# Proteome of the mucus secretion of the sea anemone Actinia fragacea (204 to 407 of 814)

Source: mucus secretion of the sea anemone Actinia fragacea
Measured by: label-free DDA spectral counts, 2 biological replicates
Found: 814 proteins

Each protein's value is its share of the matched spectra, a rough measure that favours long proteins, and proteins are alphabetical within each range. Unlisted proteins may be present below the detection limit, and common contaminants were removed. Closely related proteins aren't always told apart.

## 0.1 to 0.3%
{"symbol": "LOC116286467", "accession": "A0A6P8H7Y1", "protein": "14-3-3-like protein 2"}
{"symbol": "LOC116286781", "accession": "A0A6P8GY91", "protein": "Myotrophin-like"}
{"symbol": "LOC116287354", "accession": "A0A6P8H362", "protein": "Small ribosomal subunit protein eS1"}
{"symbol": "LOC116287567", "accession": "A0A6P8HBP9", "protein": "T-complex protein 1 subunit delta"}
{"symbol": "LOC116287824", "accession": "A0A6P8H497", "protein": "Neurotrypsin-like"}
{"symbol": "LOC116288167", "accession": "A0A6P8H5S7", "protein": "Guanine nucleotide-binding protein subunit alpha"}
{"symbol": "LOC116288528", "accession": "A0A6P8H6T5", "protein": "Aspartate aminotransferase, mitochondrial"}
{"symbol": "LOC116288652", "accession": "A0A6P8H4Q9", "protein": "Heat shock cognate 70 kDa protein-like"}
{"symbol": "LOC116289167", "accession": "A0A6P8H691", "protein": "Aldehyde dehydrogenase, mitochondrial-like"}
{"symbol": "LOC116289565", "accession": "A0A6P8HB76", "protein": "Actin-related protein 2"}
{"symbol": "LOC116290256", "accession": "A0A6P8HKA1", "protein": "Sorbitol dehydrogenase"}
{"symbol": "LOC116290901", "accession": "A0A6P8HFY0", "protein": "Vigilin-like"}
{"symbol": "LOC116291199", "accession": "A0A6P8HEP0", "protein": "Growth factor receptor-bound protein 2-like"}
{"symbol": "LOC116291760", "accession": "A0A6P8HIY7", "protein": "phosphoethanolamine N-methyltransferase"}
{"symbol": "LOC116291873", "accession": "A0A6P8HQL0", "protein": "Myosin-2 essential light chain-like"}
{"symbol": "LOC116294103", "accession": "A0A6P8HMB5", "protein": "Calcium-binding protein 39-like"}
{"symbol": "LOC116295159", "accession": "A0A6P8HTM5", "protein": "Uncharacterized protein LOC116295159"}
{"symbol": "LOC116295482", "accession": "A0A6P8HUW0", "protein": "Adenylyl cyclase-associated protein 1-like isoform X1"}
{"symbol": "LOC116296524", "accession": "A0A6P8HVH6", "protein": "EF-hand domain-containing protein D2-like"}
{"symbol": "LOC116296661", "accession": "A0A6P8I7A6", "protein": "Uncharacterized protein LOC116296661"}
{"symbol": "LOC116297774", "accession": "A0A6P8I9T8", "protein": "Uncharacterized protein LOC116297774"}
{"symbol": "LOC116298543", "accession": "A0A6P8ICS9", "protein": "Uncharacterized protein LOC116298543"}
{"symbol": "LOC116298759", "accession": "A0A6P8I5G1", "protein": "Tubulin polymerization-promoting protein family member 2-like"}
{"symbol": "LOC116299018", "accession": "A0A6P8I4K5", "protein": "Heat shock 70 kDa protein 4-like isoform X1"}
{"symbol": "LOC116299369", "accession": "A0A6P8I5P4", "protein": "Costars family protein v1g158749-like"}
{"symbol": "LOC116300255", "accession": "A0A6P8IEY0", "protein": "Nucleobindin-2-like"}
{"symbol": "LOC116300507", "accession": "A0A6P8I9I0", "protein": "Alanine--glyoxylate aminotransferase"}
{"symbol": "LOC116300885", "accession": "A0A6P8IG82", "protein": "Na(+)/H(+) exchange regulatory cofactor NHE-RF1-like"}
{"symbol": "LOC116301312", "accession": "A0A6P8IH83", "protein": "Histidine triad nucleotide-binding protein 1-like"}
{"symbol": "LOC116301406", "accession": "A0A6P8IHX6", "protein": "Succinate-semialdehyde dehydrogenase"}
{"symbol": "LOC116301417", "accession": "A0A6P8IIF8", "protein": "Ras-related protein Rab-7a"}
{"symbol": "LOC116302668", "accession": "A0A6P8IM20", "protein": "Uncharacterized protein LOC116302668"}
{"symbol": "LOC116304173", "accession": "A0A6P8IU55", "protein": "Mechanosensory protein 2-like"}
{"symbol": "LOC116304410", "accession": "A0A6P8IS64", "protein": "Triosephosphate isomerase"}
{"symbol": "LOC116304926", "accession": "A0A6P8IU63", "protein": "Endophilin-B1-like isoform X1"}
{"symbol": "LOC116305747", "accession": "A0A6P8J1B3", "protein": "Aflatoxin B1 aldehyde reductase member 2-like"}
{"symbol": "LOC116307088", "accession": "A0A6P8J0U0", "protein": "Uncharacterized protein LOC116307088"}
{"symbol": "LOC116307765", "accession": "A0A6P8JAU8", "protein": "dihydropyrimidinase"}
{"symbol": "LOC116308665", "accession": "A0A6P8JF55", "protein": "Flotillin-1-like"}

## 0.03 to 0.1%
{"symbol": "LOC116286317", "accession": "A0A6P8H7E4", "protein name": "Uncharacterized protein LOC116286317"}
{"symbol": "LOC116286412", "accession": "A0A6P8GX05", "protein name": "small monomeric GTPase"}
{"symbol": "LOC116286583", "accession": "A0A6P8H0W0", "protein name": "Heterogeneous nuclear ribonucleoproteins A2/B1-like"}
{"symbol": "LOC116286972", "accession": "A0A6P8GYY9", "protein name": "Sorting nexin-3"}
{"symbol": "LOC116286995", "accession": "A0A6P8H1B5", "protein name": "Peptidyl-prolyl cis-trans isomerase"}
{"symbol": "LOC116287174", "accession": "A0A6P8GZT7", "protein name": "Death-associated protein 1-like"}
{"symbol": "LOC116287308", "accession": "A0A6P8H2K8", "protein name": "Tropomyosin-2-like"}
{"symbol": "LOC116287316", "accession": "A0A6P8H322", "protein name": "Elongin-B"}
{"symbol": "LOC116287358", "accession": "A0A6P8H366", "protein name": "Uncharacterized protein LOC116287358 isoform X1"}
{"symbol": "LOC116287372", "accession": "A0A6P8H2S9", "protein name": "Polyadenylate-binding protein"}
{"symbol": "LOC116287876", "accession": "A0A6P8HCM8", "protein name": "Serine/threonine-protein phosphatase"}
{"symbol": "LOC116287957", "accession": "A0A6P8HCV8", "protein name": "Epididymal sperm-binding protein 1-like"}
{"symbol": "LOC116288169", "accession": "A0A6P8HDY6", "protein name": "Acidic leucine-rich nuclear phosphoprotein 32 family member B-like"}
{"symbol": "LOC116288178", "accession": "A0A6P8H5U2", "protein name": "Ras-related protein Rab-11A"}
{"symbol": "LOC116288200", "accession": "A0A6P8H372", "protein name": "Ras-like protein RAS2"}
{"symbol": "LOC116288807", "accession": "A0A6P8H8F0", "protein name": "4-hydroxyphenylpyruvate dioxygenase"}
{"symbol": "LOC116288814", "accession": "A0A6P8H7Q8", "protein name": "Phosphotriesterase-related protein-like"}
{"symbol": "LOC116288924", "accession": "A0A6P8HGD4", "protein name": "Band 4.1-like protein 1"}
{"symbol": "LOC116288938", "accession": "A0A6P8HGF7", "protein name": "2-iminobutanoate/2-iminopropanoate deaminase-like isoform X2"}
{"symbol": "LOC116289095", "accession": "A0A6P8HH08", "protein name": "C-1-tetrahydrofolate synthase, cytoplasmic"}
{"symbol": "LOC116289154", "accession": "A0A6P8H676", "protein name": "Apolipophorins-like"}
{"symbol": "LOC116289578", "accession": "A0A6P8HB84", "protein name": "arginine--tRNA ligase"}
{"symbol": "LOC116289667", "accession": "A0A6P8HA70", "protein name": "GTP-binding nuclear protein"}
{"symbol": "LOC116289815", "accession": "A0A6P8HIW4", "protein name": "Glucose-6-phosphate isomerase"}
{"symbol": "LOC116289870", "accession": "A0A6P8HC14", "protein name": "Coactosin-like protein"}
{"symbol": "LOC116289900", "accession": "A0A6P8HAR1", "protein name": "Uncharacterized protein LOC116289900"}
{"symbol": "LOC116290024", "accession": "A0A6P8HCP8", "protein name": "Biliverdin reductase A-like"}
{"symbol": "LOC116290039", "accession": "A0A6P8H8X8", "protein name": "Uncharacterized protein LOC116290039"}
{"symbol": "LOC116290080", "accession": "A0A6P8H924", "protein name": "Far upstream element-binding protein 3-like isoform X1"}
{"symbol": "LOC116290232", "accession": "A0A6P8H9G2", "protein name": "Uncharacterized protein LOC116290232"}
{"symbol": "LOC116290245", "accession": "A0A6P8HDH6", "protein name": "Myophilin-like"}
{"symbol": "LOC116290376", "accession": "A0A6P8H9Y5", "protein name": "Uncharacterized methyltransferase-like C25B8.10 isoform X1"}
{"symbol": "LOC116290418", "accession": "A0A6P8HA28", "protein name": "Nicotinate phosphoribosyltransferase"}
{"symbol": "LOC116290534", "accession": "A0A6P8HCS5", "protein name": "Rootletin-like isoform X1"}
{"symbol": "LOC116290617", "accession": "A0A6P8HEW3", "protein name": "Gelsolin, cytoplasmic-like"}
{"symbol": "LOC116290889", "accession": "A0A6P8HMK9", "protein name": "Major vault protein"}
{"symbol": "LOC116290900", "accession": "A0A6P8HMK7", "protein name": "Xylose isomerase"}
{"symbol": "LOC116290956", "accession": "A0A6P8HG52", "protein name": "alcohol dehydrogenase (NADP(+))"}
{"symbol": "LOC116291174", "accession": "A0A6P8HNG2", "protein name": "Phosphomannomutase"}
{"symbol": "LOC116291185", "accession": "A0A6P8HNC4", "protein name": "Actin-related protein 2/3 complex subunit"}
{"symbol": "LOC116291404", "accession": "A0A6P8HHL6", "protein name": "Eukaryotic translation initiation factor 5A"}
{"symbol": "LOC116291536", "accession": "A0A6P8HDS9", "protein name": "Fibropellin-1-like"}
{"symbol": "LOC116291709", "accession": "A0A6P8HQ28", "protein name": "ADP-ribosyl cyclase/cyclic ADP-ribose hydrolase-like"}
{"symbol": "LOC116291825", "accession": "A0A6P8HEP8", "protein name": "Prefoldin subunit 2-like"}
{"symbol": "LOC116291870", "accession": "A0A6P8HJB6", "protein name": "glycogenin glucosyltransferase"}
{"symbol": "LOC116291913", "accession": "A0A6P8HGN3", "protein name": "Uncharacterized protein LOC116291913"}
{"symbol": "LOC116291949", "accession": "A0A6P8HQV9", "protein name": "Coactosin-like protein"}
{"symbol": "LOC116291963", "accession": "A0A6P8HQX1", "protein name": "Translationally-controlled tumor protein homolog"}
{"symbol": "LOC116292545", "accession": "A0A6P8HSU1", "protein name": "Guanine nucleotide-binding protein G(s) subunit alpha"}
{"symbol": "LOC116292546", "accession": "A0A6P8HIS0", "protein name": "Golgi apparatus protein 1-like isoform X1"}
{"symbol": "LOC116292694", "accession": "A0A6P8HTE5", "protein name": "Hemicentin-2-like"}
{"symbol": "LOC116292804", "accession": "A0A6P8HTJ7", "protein name": "Annexin"}
{"symbol": "LOC116292888", "accession": "A0A6P8HM69", "protein name": "Heterogeneous nuclear ribonucleoprotein A1-like"}
{"symbol": "LOC116293104", "accession": "A0A6P8HKP6", "protein name": "Xaa-Pro dipeptidase"}
{"symbol": "LOC116293213", "accession": "A0A6P8HJB2", "protein name": "Myosin regulatory light chain 12B-like"}
{"symbol": "LOC116293367", "accession": "A0A6P8HVM5", "protein name": "Uncharacterized protein LOC116293367"}
{"symbol": "LOC116293405", "accession": "A0A6P8HNS4", "protein name": "Uncharacterized protein LOC116293405"}
{"symbol": "LOC116293457", "accession": "A0A6P8HK35", "protein name": "dihydrofolate reductase"}
{"symbol": "LOC116293545", "accession": "A0A6P8HW32", "protein name": "Multifunctional fusion protein"}
{"symbol": "LOC116293576", "accession": "A0A6P8HW62", "protein name": "Cytochrome c oxidase subunit 5B, mitochondrial-like"}
{"symbol": "LOC116293620", "accession": "A0A6P8HPE6", "protein name": "Glyoxalase domain-containing protein 4-like"}
{"symbol": "LOC116293864", "accession": "A0A6P8HNF6", "protein name": "Src substrate cortactin-like"}
{"symbol": "LOC116293898", "accession": "A0A6P8HQ84", "protein name": "Asparagine--tRNA ligase, cytoplasmic"}
{"symbol": "LOC116294017", "accession": "A0A6P8HNZ1", "protein name": "Actin, non-muscle 6.2-like"}
{"symbol": "LOC116294139", "accession": "A0A6P8HXZ7", "protein name": "Small ribosomal subunit protein RACK1"}
{"symbol": "LOC116294454", "accession": "A0A6P8HZ75", "protein name": "Citrate synthase"}
{"symbol": "LOC116294577", "accession": "A0A6P8HZG8", "protein name": "Actin-related protein 2/3 complex subunit 4"}
{"symbol": "LOC116294760", "accession": "A0A6P8HS28", "protein name": "Myotrophin-like"}
{"symbol": "LOC116294897", "accession": "A0A6P8HSN0", "protein name": "Proteasome subunit alpha type"}
{"symbol": "LOC116294984", "accession": "A0A6P8HQA2", "protein name": "Serine hydroxymethyltransferase"}
{"symbol": "LOC116294998", "accession": "A0A6P8HTJ3", "protein name": "Tubulin alpha-3 chain-like"}
{"symbol": "LOC116295164", "accession": "A0A6P8I1K6", "protein name": "Uncharacterized protein LOC116295164"}
{"symbol": "LOC116295310", "accession": "A0A6P8I236", "protein name": "Ferritin"}
{"symbol": "LOC116295459", "accession": "A0A6P8HUT2", "protein name": "Fumarylacetoacetase"}
{"symbol": "LOC116295784", "accession": "A0A6P8HW41", "protein name": "MAGUK p55 subfamily member 6-like isoform X1"}
{"symbol": "LOC116295867", "accession": "A0A6P8HWF5", "protein name": "Programmed cell death protein 6"}
{"symbol": "LOC116295890", "accession": "A0A6P8HTJ0", "protein name": "Reticulocalbin-3"}
{"symbol": "LOC116295926", "accession": "A0A6P8I4M2", "protein name": "Uncharacterized protein LOC116295926"}
{"symbol": "LOC116296164", "accession": "A0A6P8I5H0", "protein name": "Hemicentin-1-like"}
{"symbol": "LOC116296482", "accession": "A0A6P8I5U8", "protein name": "Allograft inflammatory factor 1-like isoform X1"}
{"symbol": "LOC116296725", "accession": "A0A6P8I7I9", "protein name": "Integrin beta"}
{"symbol": "LOC116296946", "accession": "A0A6P8I070", "protein name": "Stress-induced-phosphoprotein 1"}
{"symbol": "LOC116297031", "accession": "A0A6P8I8P1", "protein name": "N(G),N(G)-dimethylarginine dimethylaminohydrolase 1-like"}
{"symbol": "LOC116297105", "accession": "A0A6P8I0S2", "protein name": "Uncharacterized protein LOC116297105"}
{"symbol": "LOC116297301", "accession": "A0A6P8I8H4", "protein name": "Protein LONG AFTER FAR-RED 3-like"}
{"symbol": "LOC116297525", "accession": "A0A6P8I946", "protein name": "Guanine nucleotide-binding protein subunit beta-1"}
{"symbol": "LOC116297553", "accession": "A0A6P8IAB7", "protein name": "Nucleoside diphosphate kinase"}
{"symbol": "LOC116297751", "accession": "A0A6P8IAZ9", "protein name": "Microtubule-associated protein 1B-like"}
{"symbol": "LOC116297894", "accession": "A0A6P8I2N6", "protein name": "Drebrin-like protein B"}
{"symbol": "LOC116297910", "accession": "A0A6P8I3Q6", "protein name": "Uncharacterized protein LOC116297910"}
{"symbol": "LOC116297962", "accession": "A0A6P8IBG7", "protein name": "Integrin alpha-6-like isoform X1"}
{"symbol": "LOC116298045", "accession": "A0A6P8IBN0", "protein name": "6-phosphogluconate dehydrogenase, decarboxylating"}
{"symbol": "LOC116298139", "accession": "A0A6P8I4I4", "protein name": "heme oxygenase (biliverdin-producing)"}
{"symbol": "LOC116298252", "accession": "A0A6P8IC47", "protein name": "Serine/threonine-protein phosphatase 2A 65 kDa regulatory subunit A alpha isoform-like"}
{"symbol": "LOC116298362", "accession": "A0A6P8I5E6", "protein name": "Acyl-CoA-binding protein-like"}
{"symbol": "LOC116298363", "accession": "A0A6P8IB78", "protein name": "Programmed cell death 6-interacting protein-like"}
{"symbol": "LOC116298539", "accession": "A0A6P8ICS7", "protein name": "Voltage-dependent anion-selective channel protein 2-like"}
{"symbol": "LOC116298646", "accession": "A0A6P8I3A7", "protein name": "cathepsin X"}
{"symbol": "LOC116298675", "accession": "A0A6P8ICY5", "protein name": "Actin-interacting protein 1"}
{"symbol": "LOC116298724", "accession": "A0A6P8IBY6", "protein name": "Uncharacterized protein LOC116298724"}
{"symbol": "LOC116298807", "accession": "A0A6P8I3T1", "protein name": "protein disulfide-isomerase"}
{"symbol": "LOC116299494", "accession": "A0A6P8I5Z7", "protein name": "Protein lethal(2)essential for life-like"}
{"symbol": "LOC116299632", "accession": "A0A6P8IDD9", "protein name": "Calcium-binding protein LPS1-alpha-like"}
{"symbol": "LOC116299765", "accession": "A0A6P8IEL0", "protein name": "60S acidic ribosomal protein P0"}
{"symbol": "LOC116299976", "accession": "A0A6P8I7L6", "protein name": "Protein disulfide-isomerase"}
{"symbol": "LOC116300021", "accession": "A0A6P8I9C5", "protein name": "Pyruvate kinase"}
{"symbol": "LOC116300037", "accession": "A0A6P8IBI0", "protein name": "Basic leucine zipper and W2 domain-containing protein 1-like"}
{"symbol": "LOC116300074", "accession": "A0A6P8IDY0", "protein name": "LIM and SH3 domain protein Lasp-like"}
{"symbol": "LOC116300132", "accession": "A0A6P8I9R6", "protein name": "Uncharacterized protein ZK643.6-like"}
{"symbol": "LOC116300296", "accession": "A0A6P8IA72", "protein name": "serine--tRNA ligase"}
{"symbol": "LOC116300544", "accession": "A0A6P8IEI2", "protein name": "Proteasome subunit alpha type"}
{"symbol": "LOC116300603", "accession": "A0A6P8ICM1", "protein name": "Uncharacterized protein LOC116300603"}
{"symbol": "LOC116300698", "accession": "A0A6P8IFF2", "protein name": "trans-L-3-hydroxyproline dehydratase"}
{"symbol": "LOC116301044", "accession": "A0A6P8IH09", "protein name": "Ribosome-binding protein 1-like"}
{"symbol": "LOC116301142", "accession": "A0A6P8IGQ7", "protein name": "14-3-3-like protein 2"}
{"symbol": "LOC116301239", "accession": "A0A6P8IH80", "protein name": "Testin-like isoform X1"}
{"symbol": "LOC116301251", "accession": "A0A6P8IH17", "protein name": "Glutamate dehydrogenase"}
{"symbol": "LOC116301284", "accession": "A0A6P8IHD2", "protein name": "Fibrillin-2-like"}
{"symbol": "LOC116301426", "accession": "A0A6P8IHZ7", "protein name": "Ubiquitin-conjugating enzyme E2 N"}
{"symbol": "LOC116301762", "accession": "A0A6P8IJX0", "protein name": "Uncharacterized protein LOC116301762"}
{"symbol": "LOC116301791", "accession": "A0A6P8IJ18", "protein name": "ADP-ribosylation factor"}
{"symbol": "LOC116301898", "accession": "A0A6P8IJK9", "protein name": "Adenylate kinase"}
{"symbol": "LOC116301978", "accession": "A0A6P8IJX4", "protein name": "N-acetyl-D-glucosamine kinase"}
{"symbol": "LOC116302200", "accession": "A0A6P8IK41", "protein name": "T-complex protein 1 subunit eta"}
{"symbol": "LOC116302201", "accession": "A0A6P8IKK9", "protein name": "Fumarylacetoacetate hydrolase domain-containing protein 2-like"}
{"symbol": "LOC116302489", "accession": "A0A6P8IMP8", "protein name": "Angiotensin-converting enzyme"}
{"symbol": "LOC116302853", "accession": "A0A6P8IMR0", "protein name": "AP-2 complex subunit alpha"}
{"symbol": "LOC116303049", "accession": "A0A6P8IPH7", "protein name": "Actin-like"}
{"symbol": "LOC116303122", "accession": "A0A6P8IPS6", "protein name": "S-formylglutathione hydrolase"}
{"symbol": "LOC116303169", "accession": "A0A6P8INA7", "protein name": "Radixin-like"}
{"symbol": "LOC116303172", "accession": "A0A6P8IQ09", "protein name": "SH3 domain-binding glutamic acid-rich-like protein 3"}
{"symbol": "LOC116303176", "accession": "A0A6P8INB4", "protein name": "SH3 domain-binding glutamic acid-rich-like protein"}
{"symbol": "LOC116303454", "accession": "A0A6P8IPR0", "protein name": "Syntaxin-binding protein 1-like isoform X1"}
{"symbol": "LOC116303745", "accession": "A0A6P8IQJ3", "protein name": "Syntenin-1-like"}
{"symbol": "LOC116303826", "accession": "A0A6P8IQR8", "protein name": "Heat shock protein beta-6-like"}
{"symbol": "LOC116303935", "accession": "A0A6P8IT12", "protein name": "S-adenosylmethionine synthase"}
{"symbol": "LOC116303936", "accession": "A0A6P8IT70", "protein name": "S-adenosylmethionine synthase"}
{"symbol": "LOC116303938", "accession": "A0A6P8IR53", "protein name": "Caspase-3-like isoform X1"}
{"symbol": "LOC116304452", "accession": "A0A6P8ISZ8", "protein name": "Pleckstrin homology domain-containing family F member 2-like"}
{"symbol": "LOC116305144", "accession": "A0A6P8IXW1", "protein name": "Guanine nucleotide-binding protein G(I) subunit alpha"}
{"symbol": "LOC116305289", "accession": "A0A6P8IVB4", "protein name": "Oligomycin sensitivity conferral protein"}
{"symbol": "LOC116305510", "accession": "A0A6P8IZY8", "protein name": "Uncharacterized protein LOC116305510"}
{"symbol": "LOC116305801", "accession": "A0A6P8IWW8", "protein name": "glutamate carboxypeptidase II"}
{"symbol": "LOC116306047", "accession": "A0A6P8IX45", "protein name": "Vesicle-fusing ATPase"}
{"symbol": "LOC116306163", "accession": "A0A6P8IY42", "protein name": "Probable aminopeptidase NPEPL1"}
{"symbol": "LOC116306205", "accession": "A0A6P8IY80", "protein name": "Transcriptional activator protein Pur-beta-like isoform X1"}
{"symbol": "LOC116306328", "accession": "A0A6P8IYH9", "protein name": "Uncharacterized protein LOC116306328"}
{"symbol": "LOC116306418", "accession": "A0A6P8IY05", "protein name": "Calretinin-like isoform X1"}
{"symbol": "LOC116306425", "accession": "A0A6P8IYU9", "protein name": "Uncharacterized protein LOC116306425 isoform X1"}
{"symbol": "LOC116306524", "accession": "A0A6P8J4P7", "protein name": "Myosin-2 essential light chain-like"}
{"symbol": "LOC116306811", "accession": "A0A6P8J433", "protein name": "Uncharacterized protein LOC116306811"}
{"symbol": "LOC116307083", "accession": "A0A6P8J528", "protein name": "Ectonucleoside triphosphate diphosphohydrolase 1-like"}
{"symbol": "LOC116307163", "accession": "A0A6P8J110", "protein name": "Tubulin-specific chaperone A"}
{"symbol": "LOC116307187", "accession": "A0A6P8J083", "protein name": "Tight junction protein ZO-1-like isoform X1"}
{"symbol": "LOC116307820", "accession": "A0A6P8J2Y9", "protein name": "Small glutamine-rich tetratricopeptide repeat-containing protein alpha-like"}
{"symbol": "LOC116307821", "accession": "A0A6P8J327", "protein name": "Methionine--tRNA ligase, cytoplasmic"}
{"symbol": "LOC116308009", "accession": "A0A6P8J2K5", "protein name": "Choline transporter-like protein"}
{"symbol": "LOC116308233", "accession": "A0A6P8J478", "protein name": "Prefoldin subunit 6-like"}
{"symbol": "LOC116308386", "accession": "A0A6P8JA81", "protein name": "transforming growth factor-beta-induced protein ig-h3-like"}
{"symbol": "LOC116308440", "accession": "A0A6P8JE39", "protein name": "Probable S-adenosylmethionine-dependent methyltransferase At5g37990"}
{"symbol": "LOC116308546", "accession": "A0A6P8JEN2", "protein name": "Uncharacterized protein LOC116308546"}
{"symbol": "LOC116308666", "accession": "A0A6P8J4M8", "protein name": "40S ribosomal protein S5"}
{"symbol": "LOC116308718", "accession": "A0A6P8J5R1", "protein name": "Arp2/3 complex 34 kDa subunit"}
{"symbol": "LOC116308768", "accession": "A0A6P8J5W3", "protein name": "Hephaestin-like protein isoform X1"}
{"symbol": "LOC116308923", "accession": "A0A6P8J5B9", "protein name": "Galaxin-like"}